== Cationic amino acid transporter 4 (Slc7a4), Mus musculus ==

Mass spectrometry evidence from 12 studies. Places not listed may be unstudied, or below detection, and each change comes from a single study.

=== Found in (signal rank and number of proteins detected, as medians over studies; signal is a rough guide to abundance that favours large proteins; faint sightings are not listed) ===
- MIN6 cells  no. 3800 of 8300 (1 study)
- testis  no. 4700 of 8400 (1 study)
- hippocampus  no. 5000 of 8400 (1 study)
- brain  no. 5100 of 7500 (3 studies, 5000 to 6200)
- pancreatic islets  no. 5600 of 8400 (3 studies, 2700 to 5900)
- primary neurons  no. 6100 of 9200 (1 study)

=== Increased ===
- cultured primary mouse mast cells; IL-4 vs untreated: 1.9× (n=4)
- cultured primary mouse mast cells; IgE and IL-4 vs untreated: 2.4× (n=4)

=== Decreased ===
- cultured primary mouse mast cells; IgE and IL-33 vs untreated: 1.7× (n=4)

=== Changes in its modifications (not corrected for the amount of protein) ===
- S418 phosphorylation (Q8BLQ7): striatum of mice; low dose SKF vs vehicle: quantified only in vehicle (n=4)
- S422 phosphorylation (Q8BLQ7): striatum of mice; low dose SKF vs vehicle: 11× lower (n=4)
- S427 phosphorylation (Q8BLQ7): striatum of mice; low dose SKF vs vehicle: 6.9× lower (n=4)